Title: QCR6 – Cytochrome b-c1 complex subunit 6, mitochondrial in Saccharomyces cerevisiae [P00127]

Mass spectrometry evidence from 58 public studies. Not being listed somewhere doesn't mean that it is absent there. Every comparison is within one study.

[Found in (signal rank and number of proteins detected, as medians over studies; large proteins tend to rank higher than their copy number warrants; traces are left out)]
colonies — #96 of 2500 (1 study)
meiotic cells — #670 of 2600 (1 study)
cultured cells — #1100 of 3400 (46 studies, middle half 760 to 1700)

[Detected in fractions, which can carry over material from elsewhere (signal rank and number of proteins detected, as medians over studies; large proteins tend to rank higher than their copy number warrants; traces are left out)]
cultured cells, mitochondria — #290 of 2900 (4 studies, 100 to 700)
cultured cells, 3,000 g pellet — #420 of 3900 (1 study)
cultured cells, 1,000 g pellet — #420 of 3900 (1 study)
cultured cells, nucleus — #410 of 3300 (1 study)
cultured cells, 6,000 g pellet — #800 of 4000 (1 study)

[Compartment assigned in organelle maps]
mitochondrion — yeast cells

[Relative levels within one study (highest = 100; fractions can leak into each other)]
fractions of cultured cells: 50 kDa filter retentate 100, 30 kDa filter retentate 59, 100 kDa filter retentate 23
fractions of cultured cells: 3,000 g pellet 100, 1,000 g pellet 91, 6,000 g pellet 40, 12,000 g pellet 2, down to 24,000 g pellet 1

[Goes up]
glucose-limited chemostat cultures of Saccharomyces cerevisiae CEN.PK113-7D | two-compartment scale-down system with glucose gradients vs single well-mixed chemostat | 1.7-fold (n=18)
Saccharomyces cerevisiae BY4741 cells | 2 h glycerol at 37°C vs glucose, wild type | 2.1-fold (n=4)
Saccharomyces cerevisiae cells | ethanol vs glucose as carbon source, wild type | 12-fold (n=4)
whole cells of Saccharomyces cerevisiae strain BY4741 | oleate vs glucose as carbon source | 2.7-fold (n=4)

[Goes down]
Saccharomyces cerevisiae cells grown in synthetic complete glucose medium | ups1Δ vs wild type | 2.1-fold (n=4)
Saccharomyces cerevisiae cells | 42 °C for 60 min vs 25 °C, wild type | 2.4-fold (n=3)
Saccharomyces cerevisiae anchor-away strain cells | 42 °C for 30 min vs 25 °C, control strain | 2.2-fold (n=3)
Saccharomyces cerevisiae cells | 2 h recovery vs YPE growth, wild type | 2.1-fold (n=3)
whole-cell homogenate of Saccharomyces cerevisiae (strain SSY122) cells grown in SCD medium | 8 mM DTT (2 h) vs untreated | 2.3-fold (n=3)

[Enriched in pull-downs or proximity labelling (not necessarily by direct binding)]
streptavidin pull-downs of biotinylated proteins from isolated mitochondria of Saccharomyces cerevisiae | intermembrane space APEX vs no APEX, wild type | quantified only in WT IMS-APEX (n=4)
anti-HA immunoprecipitates from isolated mitochondria of Saccharomyces cerevisiae | Aim11-HA pull-down vs empty vector | quantified only in Aim11-HA (n=2)